## Grm5 – Metabotropic glutamate receptor 5, Mus musculus

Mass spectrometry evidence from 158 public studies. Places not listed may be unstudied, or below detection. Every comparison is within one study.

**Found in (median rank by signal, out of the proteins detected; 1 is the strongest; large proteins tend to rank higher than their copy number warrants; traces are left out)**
- prefrontal cortex  #720 of 5600 (4 studies, 400 to 1200)
- thalamus  #1200 of 8800 (1 study)
- striatum  #1100 of 5100 (9 studies, middle half 990 to 1300)
- cortical astrocytes  #570 of 1200 (1 study)
- hippocampus  #1100 of 4300 (42 studies, middle half 800 to 1400)
- medial prefrontal cortex  #840 of 2400 (1 study)
- cultured hippocampal neurons  #1300 of 4400 (1 study)
- cortex  #1200 of 4200 (3 studies, 850 to 1500)
- cerebral cortex  #1500 of 4800 (14 studies, middle half 830 to 2000)
- brain  #1700 of 5400 (39 studies, middle half 1200 to 2100)
- olfactory bulb  #1600 of 5200 (2 studies, 1300 to 2000)
- frontal cortex  #1700 of 5400 (2 studies, 1100 to 2300)
- primary neurons  #2700 of 9200 (1 study)
- forearm bone  #2300 of 6400 (1 study)
- hippocampal CA pyramidal cell layer  #1800 of 3800 (1 study)
- cortical neurons  #2200 of 5500 (6 studies, 860 to 2900)
- dentate gyrus  #1800 of 3800 (2 studies, 1600 to 2100)
- nucleus accumbens  #1800 of 3600 (2 studies, 750 to 2900)
- hypothalamus  #2400 of 6300 (5 studies, 2000 to 3200)
- corpus callosum  #2300 of 5100 (2 studies, 1600 to 3000)
- hippocampal neurons  #2800 of 7300 (2 studies, 2000 to 3600)
- circle of Willis  #2100 of 4000 (1 study)
- neural stem cells  #2100 of 4000 (1 study)
- spinal cord  #2600 of 5300 (2 studies, 2100 to 3000)
- cortico-hippocampal neurons  #2300 of 3800 (1 study)
- mixed forebrain culture  #2200 of 3300 (1 study)
- cortical neurons (Mus musculus with West Nile virus)  #2700 of 4800 (1 study)
- dentate gyrus granule cell layer  #2400 of 3700 (1 study)
- spinal cord stem cell cultures  #3700 of 7700 (1 study)
- retina  #3600 of 7300 (1 study)
- pelvis  #3400 of 6100 (1 study)
- calvaria  #3000 of 4600 (1 study)
- femur  #3700 of 6200 (1 study)
- gonadal white adipocytes  #4100 of 7600 (1 study)
- hippocampal graft (Homo sapiens with Mus musculus)  #5200 of 7600 (1 study)

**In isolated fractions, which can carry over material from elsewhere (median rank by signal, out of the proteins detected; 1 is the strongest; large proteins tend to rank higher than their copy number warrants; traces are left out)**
- cerebral cortex, synaptoneurosomes  #500 of 8600 (1 study)
- forebrain, integral membranes  #290 of 1900 (1 study)
- hippocampus, autophagic vesicles  #290 of 1800 (1 study)
- striatum synaptosomes, synaptosomes  #350 of 2500 (1 study)
- brain, membranes  #460 of 3900 (3 studies, 390 to 940)
- hippocampus, FACS-sorted mossy fiber synaptosomes  #520 of 2400 (1 study)
- striatum, synaptosomes  #740 of 4300 (2 studies, 180 to 1300)
- cerebral cortex, synaptosomes  #960 of 6400 (2 studies, 450 to 1500)
- cerebral cortex, synaptic fraction  #490 of 1700 (1 study)
- brain, extracellular vesicles  #700 of 2900 (2 studies, 440 to 960)
- striatum, synaptic membranes  #670 of 2700 (2 studies, 600 to 740)
- hippocampus, synaptic membranes  #730 of 2900 (1 study)
- hippocampus, synaptosomes  #980 of 5000 (3 studies, 380 to 1100)
- brain, synaptic vesicles  #860 of 3100 (1 study)
- inferior colliculus, synaptosome-enriched P2 fraction  #1200 of 4700 (1 study)

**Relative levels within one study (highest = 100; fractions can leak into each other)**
- brain 100, liver 12, kidney 12
- hippocampus 100, cerebral cortex 84, cerebellum 26
- brain 100, liver 26, kidney 19
- brain 100
- dorsal spinal cord 100
- septum 100, hippocampus 97, frontal cortex 77, olfactory bulb 55, down to cerebellum 4

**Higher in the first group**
- P0 vs E17, in neocortex lysate of CD-1 mice: 3.5-fold (n=3)
- E17 vs E15.5, in polysome fraction from neocortex of CD-1 mice: 6.8-fold (n=3)

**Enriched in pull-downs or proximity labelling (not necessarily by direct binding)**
- Homer1 turboID vs cytosolic turboID, in streptavidin pull-downs of biotinylated proteins from mouse cortical neurons: 4.8-fold (n=2)
- Homer1 intrabody-TurboID vs control TurboID, in biotinylated proteins captured from hippocampal CA1 pyramidal neurons of mice: 4.2-fold (n=4)
- PSD-targeted TurboID vs no TurboID, in streptavidin pull-downs from somatosensory cortex of Tlx3-Cre mice (layer 5 IT neurons): 2.3-fold (n=2)
- PSD-targeted TurboID vs no TurboID, in streptavidin pull-downs from somatosensory cortex of Sim1-Cre mice (layer 5 PT neurons): 2.4-fold (n=2)

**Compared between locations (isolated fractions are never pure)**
- brain capillary fraction vs whole brain lysate, in Mus musculus: 13-fold lower (n=4)
- isolated brain endothelial cells vs full brain tissue, in Mus musculus: quantified only in Full brain (n=4)
- cerebellum vs hippocampus, males, in Mus musculus synaptic membranes: 7.5-fold lower (n=4)
- cerebellum vs frontal cortex, in Mus musculus: 18-fold lower (n=8)
- dentate gyrus granule cells vs CA pyramidal cells, in Mus musculus: 1.7-fold lower (n=2)
- dorsal spinal cord vs dorsal root ganglia, in Mus musculus: quantified only in Spinal cord (n=6)
- hippocampus vs cerebral cortex, in Mus musculus: 1.5-fold higher (n=16)
- kidney vs brain, in Mus musculus: 8.3-fold lower (n=2)
- kidney vs brain, in Mus musculus: 5.2-fold lower (n=2)
- liver vs brain, in Mus musculus: 8.1-fold lower (n=2)
- liver vs brain, in Mus musculus: 3.9-fold lower (n=2)

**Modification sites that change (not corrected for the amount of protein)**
- S1014 and/or S1016 phosphorylation (Q3UVX5): P301S (PS19) tauopathy model vs wild type, in brain (anterior left hemisphere) of mice: 1.9-fold higher (n=4)
- S1202 phosphorylation (Q3UVX5): high KCl (56 mM, 5 min) vs low KCl (5.6 mM, 5 min), in cultured hippocampal neurons from mouse embryos (DIV21): 1.5-fold lower (n=4)
- S860 phosphorylation (Q3UVX5): pilocarpine-induced status epilepticus vs mock treatment, both 4 h after, diazepam given to both, in hippocampus of adult male C57BL/6N mice: 1.5-fold lower (n=4)
- S922 phosphorylation (Q3UVX5): TrkC D240A;D242A knock-in vs wild type, in hippocampus of 4-week-old mice: 1.4-fold higher (n=4)
- S933 phosphorylation (Q3UVX5): TrkC D240A;D242A knock-in vs wild type, in hippocampus of 4-week-old mice: 1.3-fold higher (n=4)